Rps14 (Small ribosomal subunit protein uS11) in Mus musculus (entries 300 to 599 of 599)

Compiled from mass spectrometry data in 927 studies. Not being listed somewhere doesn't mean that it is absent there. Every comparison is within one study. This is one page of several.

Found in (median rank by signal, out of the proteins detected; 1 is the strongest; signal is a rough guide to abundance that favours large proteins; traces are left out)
* hypothalamus; rank 920 of 3900 (9 studies, middle half 780 to 1200)
* tendon; rank 800 of 3000 (2 studies, 420 to 1200)
* brain; rank 980 of 4400 (46 studies, middle half 460 to 1500)
* spleen T cells; rank 850 of 3300 (1 study)
* cortex; rank 740 of 2500 (3 studies, 510 to 1100)
* cultured hippocampal neurons; rank 1000 of 4400 (1 study)
* lens fiber cells; rank 740 of 2300 (1 study)
* tibialis anterior muscle; rank 690 of 2000 (3 studies, 300 to 740)
* intestinal dendritic cells; rank 380 of 580 (1 study)
* Hoxb8-FL cells; rank 810 of 2600 (1 study)
* N9 microglia; rank 1300 of 6300 (1 study)
* ML-1 cells; rank 1400 of 7000 (1 study)
* 2-cell embryo; rank 790 of 2200 (1 study)
* lymph node T cells; rank 1400 of 7000 (1 study)
* left atrium; rank 1200 of 5300 (2 studies, 750 to 1700)
* heart endothelial cells; rank 480 of 820 (1 study)
* liver endothelial cells; rank 1100 of 4100 (1 study)
* heart infarct border zone; rank 930 of 2900 (1 study)
* mixed forebrain culture; rank 1000 of 3300 (1 study)
* medial prefrontal cortex; rank 870 of 2400 (1 study)
* quadriceps muscle; rank 1000 of 3100 (3 studies, 820 to 1900)
* sperm; rank 1200 of 4200 (3 studies, 960 to 1500)
* flexor digitorum brevis muscle; rank 740 of 1700 (1 study)
* hippocampal slice culture; rank 770 of 1800 (1 study)
* reticulocytes; rank 830 of 2000 (1 study)
* colon epithelium (Mus musculus with Citrobacter rodentium); rank 1500 of 6300 (1 study)
* cerebrospinal fluid; rank 940 of 2500 (2 studies, 750 to 1100)
* colon epithelial cells; rank 1300 of 4700 (5 studies, 150 to 1600)
* cortical astrocytes; rank 1200 of 3900 (2 studies, 340 to 2100)
* liver sinusoidal endothelial cells; rank 1600 of 6500 (1 study)
* synovial fluid; rank 910 of 2000 (1 study)
* KP-1 cells; rank 1200 of 3600 (1 study)
* cone photoreceptors; rank 690 of 1100 (1 study)
* cortical projection neurons; rank 800 of 1400 (1 study)
* NSC-34 cells; rank 1700 of 6300 (1 study)
* nucleus accumbens; rank 1300 of 3600 (2 studies, 1200 to 1400)
* corpus callosum; rank 1600 of 5100 (2 studies, 1500 to 1600)
* lung neutrophils; rank 1400 of 4000 (2 studies, 550 to 2200)
* E0771 cells; rank 1700 of 6000 (1 study)
* cardiomyocytes; rank 1400 of 3900 (2 studies, 840 to 2000)
* urine; rank 1000 of 2000 (1 study)
* KPK cells; rank 1400 of 3700 (1 study)
* lacrimal gland; rank 900 of 1500 (1 study)
* type II pneumocytes; rank 950 of 1600 (1 study)
* thalamus; rank 2300 of 8800 (1 study)
* diaphragm; rank 1900 of 6100 (1 study)
* blood basophils; rank 1500 of 3700 (1 study)
* LLC cells; rank 1900 of 5500 (1 study)
* muscle; rank 1500 of 3500 (2 studies, 1200 to 1800)
* rectus femoris muscle; rank 1300 of 2700 (1 study)
* peripheral nerve; rank 1400 of 2900 (1 study)
* forebrain; rank 1800 of 4700 (2 studies, 1100 to 2600)
* prefrontal cortex; rank 2000 of 5600 (4 studies, 900 to 3100)
* B16 cells; rank 2000 of 5600 (1 study)
* ventral tegmental area; rank 1600 of 3200 (1 study)
* MH22a cells; rank 2900 of 6300 (1 study)
* lung fibroblasts; rank 3000 of 7100 (1 study)

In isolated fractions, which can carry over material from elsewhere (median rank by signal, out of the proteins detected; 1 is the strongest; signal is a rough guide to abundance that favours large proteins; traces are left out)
* stem cells, chromatin; rank 12 of 4300 (1 study)
* C2C12 cells, cytoplasm; rank 33 of 6900 (1 study)
* induced regulatory T cells, cell surface; rank 29 of 2400 (1 study)
* neocortex, polysomes; rank 32 of 2000 (1 study)
* cortical neuron soma, soma; rank 60 of 5800 (1 study)
* Engelbreth-Holm-Swarm sarcoma, extracellular matrix; rank 33 of 1600 (1 study)
* mesothelial cells, cytosol; rank 53 of 4200 (1 study)
* small intestinal epithelial cells, cytosol; rank 59 of 4900 (1 study)
* bone marrow, cytoplasm; rank 77 of 7300 (1 study)
* frontal cortex, synaptosomes; rank 52 of 3000 (1 study)
* forebrain, ribosome-enriched fraction; rank 20 of 400 (1 study)
* C2C12 cells, nucleus; rank 82 of 5800 (1 study)
* liver, nuclear extract; rank 91 of 6500 (1 study)
* GT1-7 cells, mitochondria; rank 68 of 3400 (1 study)
* bone marrow-derived dendritic cells, phagosomes; rank 56 of 2300 (1 study)
* neocortex, 80S ribosomes; rank 56 of 2200 (1 study)
* GT1-7 cells, light organelle pellet; rank 74 of 3500 (1 study)
* mesothelial cells, membranes; rank 98 of 6000 (1 study)
* Neuro-2a cells, soluble fraction; rank 51 of 1300 (1 study)
* hepatic stellate cells, cytosol; rank 87 of 3100 (1 study)
* small intestinal epithelial cells, membranes; rank 130 of 6400 (1 study)
* cancer-associated fibroblasts, culture medium; rank 99 of 3400 (1 study)
* Neuro-2a cells, insoluble fraction; rank 48 of 800 (1 study)
* kidney, ribosomes; rank 31 of 310 (1 study)
* J774 macrophages, light membranes; rank 98 of 3100 (1 study)
* dental epithelium, nucleus; rank 79 of 2000 (1 study)
* embryonic stem cells, mitotic chromosomes; rank 100 of 3100 (1 study)
* brain microvessels, microvascular fragments; rank 190 of 9100 (1 study)
* macrophages, ribosomes; rank 74 of 1400 (1 study)
* MC3T3-E1 cells, matrix vesicles; rank 82 of 1600 (1 study)
* E0771 LM2 cells, plasma membrane; rank 120 of 3300 (1 study)
* pluripotent stem cells, chromatin; rank 170 of 5600 (1 study)
* embryonic stem cells, cytosol; rank 140 of 3300 (1 study)
* embryonic stem cells, acid-extracted histones; rank 66 of 720 (2 studies, 15 to 120)
* kidney, nuclear extract; rank 220 of 7200 (1 study)
* Matrigel, extracellular matrix; rank 63 of 460 (1 study)
* leptotene/zygotene spermatocytes, chromatin; rank 120 of 1700 (1 study)
* B16-F10 cells, protein aggregates; rank 110 of 1400 (1 study)
* bone marrow, membranes; rank 290 of 8500 (1 study)
* brown adipocytes, mitochondria; rank 180 of 3200 (1 study)
* bone marrow neutrophils, neutrophil extracellular traps; rank 220 of 4600 (1 study)
* lung, nuclear extract; rank 270 of 7400 (1 study)
* iKras PDAC cells, OOPS organic phase; rank 160 of 2600 (1 study)
* liver, ribosomes; rank 56 of 280 (1 study)
* embryonic stem cells, nucleus; rank 230 of 4200 (3 studies, 27 to 290)
* embryonic stem cells, ribosome-associated proteins; rank 95 of 730 (1 study)
* thymus, ribosomes; rank 54 of 230 (1 study)
* RAW264.7 cells, extracellular vesicles; rank 110 of 930 (1 study)
* hepatic stellate cells, membranes; rank 220 of 3900 (1 study)
* embryonic tissues, ribosomes; rank 87 of 570 (1 study)
* liver, mitochondria; rank 170 of 2100 (4 studies, 69 to 270)
* brain, ribosomes; rank 72 of 340 (1 study)
* heart, decellularized extracellular matrix; rank 210 of 2600 (1 study)
* liver, cytoplasm; rank 350 of 6600 (1 study)
* bone marrow neutrophils, neutrophil extracellular traps (Mus musculus with SFTS virus); rank 280 of 4200 (1 study)
* testis, 80S ribosomes; rank 160 of 1400 (1 study)
* gonadal white adipocytes, culture medium; rank 370 of 6900 (1 study)
* dermal fibroblasts, extracellular matrix; rank 71 of 250 (1 study)
* pancreatic cancer cell lines, culture medium; rank 120 of 650 (1 study)
* inferior colliculus, synaptosome-enriched P2 fraction; rank 320 of 4700 (1 study)
* cerebral cortex, cytosol; rank 440 of 8200 (1 study)
* primary hepatocytes, culture medium; rank 260 of 2900 (1 study)
* embryonic stem cells, ribosome pellet; rank 140 of 730 (1 study)
* pachytene/diplotene/diakinesis spermatocytes, chromatin; rank 230 of 2000 (1 study)
* brain, pericentric heterochromatin; rank 280 of 2800 (1 study)
* pancreas, soluble fraction; rank 330 of 4000 (1 study)
* skeletal muscle, insoluble fraction; rank 220 of 1800 (1 study)
* iKras PDAC cells, RNA-bound proteins (OOPS interface); rank 250 of 2200 (1 study)
* RAW264.7 cells, phagosomes; rank 280 of 2800 (1 study)
* pancreas, peptide fraction (molecular weight cut-off filtrate); rank 120 of 510 (1 study)
* embryonic fibroblasts, membranes; rank 340 of 3700 (1 study)
* hippocampus, cytosol; rank 500 of 7800 (1 study)
* bone marrow c-Kit+ cells, culture medium; rank 180 of 1000 (1 study)
* retina, membranes; rank 370 of 4200 (1 study)
* RAW264.7 osteoclast-like cells, extracellular vesicles; rank 140 of 610 (1 study)
* embryonic fibroblasts, cytoplasm; rank 260 of 2000 (1 study)
* cytotoxic T cells, culture medium; rank 200 of 1000 (1 study)
* retina photoreceptor segments, photoreceptor segments; rank 340 of 3000 (1 study)
* liver, membranes; rank 370 of 3500 (1 study)
* 4T1 cells, extracellular vesicles; rank 210 of 1100 (1 study)
* cortical neurons, membranes; rank 290 of 2100 (1 study)
* liver, pericentric heterochromatin; rank 300 of 2100 (1 study)
* RAW264.7 cells, culture medium; rank 170 of 680 (1 study)
* brain, nucleus; rank 370 of 3100 (1 study)
* splenic dendritic cells, intracellular compartment; rank 270 of 1500 (1 study)
* C2C12 myotubes, culture medium; rank 260 of 1200 (1 study)
* pancreas, extracellular matrix-enriched fraction; rank 260 of 1200 (1 study)
* epiblast stem cells, chromatin; rank 480 of 4000 (1 study)
* tail tendon, soluble fraction; rank 400 of 2600 (1 study)
* liver, nucleus; rank 430 of 2800 (1 study)
* B16-F10 cells, extracellular vesicles; rank 310 of 1300 (1 study)
* intestinal organoids, mitochondria; rank 440 of 2700 (1 study)
* MIN6 cells, extracellular vesicles; rank 280 of 1100 (1 study)
* embryonic fibroblasts, chromatin gradient fraction 2; rank 390 of 1900 (1 study)
* liver, extracellular matrix; rank 470 of 2800 (1 study)
* prostate dorsolateral lobe, extracellular matrix; rank 300 of 1200 (1 study)
* embryonic stem cells, chromatin; rank 520 of 3400 (6 studies, 64 to 880)
* heart, mitochondria; rank 500 of 3000 (1 study)
* primary myoblasts, cytoplasm; rank 560 of 3800 (1 study)
* T-cell blasts, exosomes; rank 520 of 3100 (1 study)
* brain, extracellular vesicles; rank 450 of 2300 (2 studies, 110 to 790)
* retina outer nuclear layer, outer nuclear layer; rank 530 of 3200 (1 study)
* liver, extracellular vesicles; rank 350 of 1400 (1 study)
* skeletal muscle, soluble fraction; rank 530 of 3100 (1 study)
* tail tendon, high salt/SDS extract; rank 330 of 1100 (1 study)
* adipocytes, extracellular vesicles; rank 410 of 1800 (1 study)
* MH-S cells, extracellular vesicles; rank 650 of 4300 (1 study)
* spinal cord, insoluble fraction; rank 610 of 3800 (1 study)
* embryonic fibroblasts, chromatin gradient fraction 4; rank 440 of 1900 (1 study)
* blood plasma, extracellular vesicles; rank 400 of 1500 (1 study)
* early differentiated embryonic stem cells, chromatin; rank 700 of 4200 (1 study)
* cerebral cortex, synaptosomes; rank 990 of 8100 (1 study)
* embryonic stem cells, nuclear extract; rank 640 of 3200 (2 studies, 530 to 750)
* heart left ventricle, soluble fraction; rank 700 of 3800 (1 study)
* bone marrow-derived macrophages, phagosomes; rank 540 of 2100 (1 study)
* kidney, extracted fraction; rank 570 of 2300 (1 study)
* cortical cultures, culture medium; rank 600 of 2500 (1 study)
* striatum, synaptic membranes; rank 680 of 3000 (1 study)
* liver, post-nuclear supernatant; rank 780 of 3800 (1 study)
* cerebellum, synaptic membranes; rank 690 of 3000 (1 study)
* astrocytes, culture medium; rank 760 of 3400 (1 study)
* hippocampus, synaptosomes; rank 780 of 3100 (3 studies, 570 to 830)
* heart, membranes; rank 890 of 3800 (2 studies, 380 to 1400)
* cortical cultures, culture medium (Mus musculus with Human alphaherpesvirus 1); rank 740 of 2600 (1 study)
* T-cell blasts, T-cell immunological synaptosomes; rank 930 of 3300 (1 study)
* prefrontal cortex, synaptic membranes; rank 890 of 3100 (1 study)
* dermal microvascular endothelial cells, extracellular vesicles; rank 940 of 3300 (1 study)
* brain endothelial cells, extracellular vesicles; rank 1300 of 4900 (1 study)
* brain, synaptoneurosomes; rank 1200 of 4300 (1 study)
* brain and spinal cord, myelin; rank 1300 of 4400 (1 study)
* cortical neuron neurites, neurites; rank 1300 of 4500 (1 study)

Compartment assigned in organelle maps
* ribosome; kidney, liver, tibialis anterior muscle

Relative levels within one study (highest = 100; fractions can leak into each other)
* liver mitochondria 100, kidney mitochondria 11, heart mitochondria 5, brown adipose tissue mitochondria 4
* blastocyst 100, morula 46, germinal vesicle oocytes 12, metaphase II oocytes 11, down to 2-cell embryo 3
* liver 100, kidney 60, brain 41
* thymus 100, spleen 69, lung 26, kidney 6
* blastocyst 100, morula 58, 8-cell embryo 33, MII oocytes 24, down to 4-cell embryo 16
* liver 100, kidney 55, brain 41
* bone marrow 100, spleen 89, liver 78, stomach 62, down to brain 25
* paw skin 100, dorsal root ganglion 75, dorsal spinal cord 27, sciatic nerve 15
* fractions of neural stem cells: cytosol 100, whole 60, nucleus 33
* fractions of 4T1 cells: 2800 g pellet 100, large extracellular vesicles 41, small extracellular vesicles 40, blebbisomes 9, down to motile vesicles 1

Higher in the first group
* mouse oocytes and preimplantation embryos; 8-cell embryo vs 4-cell embryo: 1.9× (n=3)
* aorta arch of adult male Ldlr-/- mice; high-fat diet vs normal chow diet: 1.9× (n=5)
* aorta segments of adult male Apoe-/- mice; angiotensin II infusion vs saline: 1.8× (n=48)
* aorta segments of adult male Ldlr-/- mice; angiotensin II infusion vs saline: 1.9× (n=48)
* primary B cells from mouse lymph nodes, activated in culture; LPS + IL-4 stimulation vs naive: 2.3× (n=3)
* primary B cells from mouse lymph nodes; activated vs naive: 3× (n=3)
* CD19+ B cells sorted from lymph nodes of adult C57BL/6 mice; LPS and IL-4 (24 h) vs naive: 3.7× (n=3)
* B cells purified from lymph nodes of adult C57BL/6 mice; anti-CD40 (40 h) vs naive: 2.2× (n=3)
* B cells purified from lymph nodes of adult C57BL/6 mice; anti-CD40 + IL-4 (40 h) vs naive: 1.9× (n=3)
* B cells purified from lymph nodes of adult C57BL/6 mice; anti-IgM (40 h) vs naive: 3.7× (n=3)
* B cells purified from lymph nodes of adult C57BL/6 mice; anti-IgM + anti-CD40 (40 h) vs naive: 3.6× (n=3); this study has 2 more such comparisons
* blastocysts from C57BL/6J female x PWK/PhJ male mice, cultured in vitro from 8-cell embryos vs full-grown oocytes of C57BL/6J female mice; blastocyst vs full-grown oocyte: 6× (n=2)
* membrane fraction of bone marrow cells from INR leukemic mice cultured ex vivo; methyl beta-cyclodextrin (24 h) vs vehicle: 1.6× (n=3)
* naive CD4 T cells sorted from lymph nodes of mice; 24 h anti-CD3/CD28 activation vs resting, wild type: 2× (n=3)
* CD8+ T cells from wild-type mice; CD3/CD28 stimulation for 48 h vs not stimulated, Foxk1 knockout: 1.7× (n=4)
* cochleae of male BALB/c mice vs cochleae of adult male BALB/c mice; neonatal vs normal-hearing adult: 9.9× (n=3)
* decellularized extracellular matrix of colon from mice; DSS colitis day 80 vs healthy: 2.9× (n=5)
* EpCAM+ colonic epithelial cells sorted from distal colon of C57BL/6 mice; C. rodentium-attached vs non-attached cells, wild-type infection at 6 dpi: 1.3× (n=3)
* corpus callosum of mice; lysolecithin lesion at 7 dpi vs no injection: 1.8× (n=4)
* corpus callosum of mice; lysolecithin lesion at 14 dpi vs no injection: 1.6× (n=5)
* ribosome-associated proteins enriched by RAPIDASH from mouse E14 embryonic stem cells vs ribosome-containing sucrose cushion pellet from mouse E14 embryonic stem cells; RAPIDASH eluate vs sucrose cushion pellet: 1.6× (n=3)
* medium conditioned for 24 h by gonadal white adipose tissue adipocytes from high-fat-diet-fed mice; medium from Atg7 knockout adipocytes vs medium from wild type adipocytes, both on high-fat diet: 1.8× (n=4)
* heart tissue of mice; heterozygous Chchd10 mutant knock-in vs wild type: 1.4× (n=4)
* immortalized bone-marrow-derived macrophages from mice; Pam3CSK4 priming then transfected Kdo2-lipid A vs untreated: 1.5× (n=3)
* intestinal epithelial cells isolated from the colon of mice; wild-type Citrobacter rodentium infection vs uninfected: 1.3× (n=2)
* cultured primary mouse mast cells; IL-4 and IL-33 vs untreated: 1.8× (n=4)
* cultured primary mouse mast cells; IgE, IL-4 and IL-33 vs untreated: 1.6× (n=4)
* mouse oocytes and pre-implantation embryos, zona pellucida removed; morula vs 8-cell embryo: 6.5× (n=2)
* mouse oocytes and preimplantation embryos; morula vs 8-cell embryo: 1.7× (n=3)
* naive CD4+ T cells purified from spleens of mice; 24 h activation with anti-CD3/CD28 vs resting, young mice: 2× (n=3)
* primary hepatocytes isolated from liver of adult male C57BL/6NTac mice and 2D-cultured vs liver of adult male C57BL/6NTac mice; 24 h 2D culture of primary hepatocytes vs whole liver: 2.7× (n=8)
* laser-microdissected type I fibers of soleus and tibialis anterior muscle from mice; homozygous R349P desmin knock-in vs wild type, type I fibers: 2.1× (n=3)
* synaptic membrane fraction from striatum of mice; glutamatergic neuron-specific Fbxo7 knockout vs wild type: 1.6× (n=3)
* superior mesenteric artery of 14-week-old mice; smooth muscle-specific LRP1 knockout vs wild type: 1.5× (n=4)

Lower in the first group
* conditioned medium of lethally irradiated mouse 3T3-J2 fibroblast feeder cells; low-quality vs standard-quality feeder layer, medium at 6 h: 1.7× (n=3)
* secreted proteins in concentrated culture supernatant of mouse 9091 pancreatic cancer cells; trametinib plus nintedanib (7 days) vs untreated: 1.8× (n=3)
* splenic follicular B cells from mice, sorted and activated in culture with anti-IgM and IL-4 for 24 h; Myc knockout vs control: 1.6× (n=3)
* conditioned medium (secretome) of cultured wild-type mouse bone marrow-derived macrophages; M1 polarisation vs M0, wild-type macrophages: 2.7× (n=4)
* conditioned medium (secretome) of cultured c-Rel knockout mouse bone marrow-derived macrophages; M1 polarisation vs M0, c-Rel knockout macrophages: 1.9× (n=4)
* brain of C57BL/6J mice; 4 weeks vs 1 week of age: 1.8× (n=9)
* cultured mouse cells with mutant ZNG1 vs cultured mouse cells with wild-type ZNG1; ZNG1 mutant vs wild type, both with Beng50: 1.8× (n=4)
* mouse embryonic fibroblasts and early iPSC colonies during reprogramming with Yamanaka factors; CYLD-deficient vs wild-type, day 3 of reprogramming: 1.7× (n=3)
* chromatin purified by SPACE from 46C mouse embryonic stem cells; 2i + LIF medium vs serum + LIF medium: 1.8× (n=2)
* neutrophils differentiated from mouse Hoxb8 cells for 4 days vs mouse Hoxb8 cell-derived progenitors, before differentiation; day 4 neutrophils vs day 0 progenitors, control cells: 2.8× (n=3)
* inguinal white adipose tissue of adult male C57BL/6J mice; high-fat diet-induced obesity vs chow-fed control: quantified only in chow control (n=5)
* whole lenses of postnatal day 30 C57BL/6J mice vs whole lenses of postnatal day 1 C57BL/6J mice; postnatal day 30 vs postnatal day 1, wild type: 1.3× (n=3)
* matrix vesicles isolated from extracellular matrix of MC3T3-E1 mouse osteoblast cultures; day 21 vs day 7 of osteogenic differentiation: 1.9× (n=3)
* neocortex lysate of CD-1 mice; E15.5 vs E14: 1.5× (n=3)
* sorted blood reticulocytes of mice; Ube2h conditional knockout (Vav1-Cre) vs wild type: 1.3× (n=3)
* back skin of mice; old vs young: 1.4× (n=4)

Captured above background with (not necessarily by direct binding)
* brain tissue of wild-type and R6/2 Huntington's disease model mice, co-immunoprecipitation; anti-RBM5 rabbit antibody pull-down vs no-antibody control, wild type: 2.7× (n=4)
* RNA-bound peptides from brain cells of 12-week-old wild-type and R6/2 Huntington's disease model mice; UV cross-linked vs non-cross-linked, wild type: 20× (n=5)
* RNA-bound peptides from brain cells of 12-week-old wild-type and R6/2 Huntington's disease model mice; UV cross-linked vs non-cross-linked, R6/2 model: 57× (n=5)
* affinity pull-downs from cultured mouse cells; FUS pull-down vs control pull-down: 5.6× (n=4)
* immunoprecipitates from lysed sciatic dorsal root ganglia of adult mice; AMPK-alpha pull-down vs normal IgG pull-down, after sham injury: 3.3× (n=2)
* immunoprecipitates from lysed sciatic dorsal root ganglia of adult mice; AMPK-alpha pull-down vs normal IgG pull-down, after sciatic nerve axotomy: 2.6× (n=2)
* streptavidin pull-downs of BirA*-fusion proximity labeling in mouse embryonic fibroblasts (MEFs); BirA*-Roquin-1 pull-down vs BirA* alone: 6.7× (n=4)
* anti-GFP pull-downs from nuclear extracts of mouse E14 embryonic stem cells; Mta2-GFP pull-down vs untagged control pull-down: 2.2× (n=3, technical repeats)
* anti-FLAG pull-downs from nuclear lysates of mouse embryonic stem cells; Smarca5-FLAG pull-down vs untagged wild-type control pull-down: 2.4× (n=3)
* anti-KLF5 and control IgG immunoprecipitations from mouse E14 embryonic stem cells; KLF5 antibody pull-down vs IgG control: 4.6× (n=3)
* TRAP eluates from hearts of RiboTag mice; HA ribosome pull-down vs control without HA, sham surgery: 36× (n=4)
* TRAP eluates from hearts of RiboTag mice; HA ribosome pull-down vs control without HA, after transverse aortic constriction: 44× (n=4)
* immunoprecipitates from mouse hippocampus extract; anti-α1 IP vs anti-Gria2/3 control IP: 2.8× (n=4)
* GST pull-downs from nuclear extracts of livers of adult male C57BL/6N mice; GST-Zfp697 pull-down vs GST alone: 6.9× (n=3)
* nucleic acid affinity pull-downs from lysates of mouse RAW 264.7 macrophages; double-stranded ISD vs single-stranded ISD DNA: 2.5× (n=4)
* nucleic acid affinity pull-downs from lysates of mouse RAW 264.7 macrophages; RNA:ISD hybrid vs single-stranded ISD DNA: 2.7× (n=4)
* nucleic acid affinity pull-downs from lysates of mouse RAW 264.7 macrophages; 5' cap0 ssRNA vs 5' hydroxyl ssRNA: 2.5× (n=4)
* nucleic acid affinity pull-downs from lysates of mouse RAW 264.7 macrophages; 5' cap0 dsRNA vs 5' hydroxyl dsRNA: 2.3× (n=4)
* anti-FLAG pull-downs from culture supernatant of mouse SIM-A9 microglial cells with doxycycline-induced HMGB1 expression; p3xFlag-HMGB1 pull-down vs non-tagged HMGB1 control, both LPS-treated: 2.1× (n=3)
* anti-FLAG pull-downs from testis nuclear extracts of adult mice; Flag-EZH1 pull-down vs untagged control: quantified only in EZH1-Flag (n=3)
* anti-FLAG pull-downs from testis nuclear extracts of adult mice; Flag-EZH2 pull-down vs untagged control: quantified only in EZH2-Flag (n=2)

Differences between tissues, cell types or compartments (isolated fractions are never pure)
* extracellular vesicles from mouse 4T1 breast cancer cells; MoVes vs small EVs: 30× lower (n=3)
* extracellular vesicles from mouse 4T1 breast cancer cells; MoVes vs large EVs: 38× lower (n=3)
* Mus musculus brain; MDVs vs parental mitochondria, PINK1 wild-type: 4.4× higher (n=3)
* Mus musculus; brain capillary fraction vs whole brain lysate: 1.8× higher (n=4)
* Mus musculus; dorsal spinal cord vs dorsal root ganglia: 2.5× lower (n=6)
* Mus musculus mitochondria; heart vs brown adipose tissue: 1.5× higher (n=5)
* Mus musculus mitochondria; kidney vs liver: 8.6× lower (n=5)
* Mus musculus; kidney vs brain: 1.3× higher (n=2)
* Mus musculus nuclear extract; kidney vs liver, ZT4: 2.4× lower (n=3)
* Mus musculus nuclear extract; kidney vs liver, ZT7: 1.9× lower (n=3)
* Mus musculus nuclear extract; kidney vs liver, ZT10: 2.9× lower (n=3)
* heart tissue of mice; left atrium vs left ventricle: 1.6× lower (n=3)
* Mus musculus mitochondria; liver vs heart: 19× higher (n=5)
* Mus musculus; liver vs brain: 2.5× higher (n=2)
* Mus musculus; liver vs brain: 2.4× higher (n=2)
* Mus musculus; lung vs kidney: 3.7× higher (n=3)
* Mus musculus membranes; lung vs liver: 2× lower (n=3)
* Mus musculus nuclear extract; lung vs liver, ZT7: 3.2× lower (n=3)
* Mus musculus nuclear extract; lung vs liver, ZT10: 2.9× lower (n=3)
* mouse neural stem cells; nucleus vs whole cell input: 1.8× lower (n=4)
* mouse neural stem cells; nucleus vs cytosol: 3.1× lower (n=4)
* Mus musculus; outer nuclear layer vs photoreceptor segments, in control mice: 1.9× lower (n=6)
* heart tissue of mice; right atrium vs right ventricle: 1.7× lower (n=3)
* Mus musculus; epithelial cell-enriched fraction vs whole jejunum tissue: 1.6× lower (n=9)
* Mus musculus T-cell blasts; TIS vs parental cell lysate: 5× lower (n=3)
* Mus musculus T-cell blasts; exosomes vs parental cell lysate: 1.8× lower (n=3)
* Mus musculus; telencephalon vs cerebellum: 1.4× lower (n=4)

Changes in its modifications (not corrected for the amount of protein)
* K106 ubiquitylation (P62264): isogenic mouse Neuro-2a cells expressing human apoE; apoE4 vs apoE3 expression: 6.9× lower (n=3)
* K63 ubiquitylation (P62264): isogenic mouse Neuro-2a cells expressing human apoE; apoE4 vs apoE3 expression: 5.4× lower (n=3)
* T140 phosphorylation (P62264): mouse Ba/F3 pro-B cells expressing JAK2; JAK2 V617F vs wild-type JAK2, both untreated: quantified only in WT untreated (n=4)